**Arabidopsis thaliana ARAD1 Probable arabinosyltransferase ARAD1 [Q6DBG8]**

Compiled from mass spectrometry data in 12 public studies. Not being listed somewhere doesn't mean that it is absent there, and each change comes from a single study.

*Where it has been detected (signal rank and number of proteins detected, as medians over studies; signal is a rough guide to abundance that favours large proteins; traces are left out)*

• shoot	rank 2300 of 5300 (2 studies, 790 to 3800)
• seedling	rank 2900 of 5400 (2 studies, 2400 to 3400)
• seed	rank 4200 of 7800 (1 study)
• root	rank 3900 of 6200 (4 studies, 2400 to 5000)
• whole plant	rank 4600 of 8400 (2 studies, 4200 to 5100)

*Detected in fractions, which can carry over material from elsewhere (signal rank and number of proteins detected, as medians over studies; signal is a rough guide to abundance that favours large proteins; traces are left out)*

• seed, monosomes	rank 1200 of 6300 (1 study)
• root, plasma membrane	rank 1200 of 4800 (1 study)

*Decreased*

• seeds of Arabidopsis thaliana accession Cvi-0; imbibed (48 h) vs after-ripened seeds, monosomal fraction: 4x (n=3)
• Arabidopsis thaliana plants; nitrogen starvation vs control with nitrogen, in atg7 knockout: 8.8x (n=4)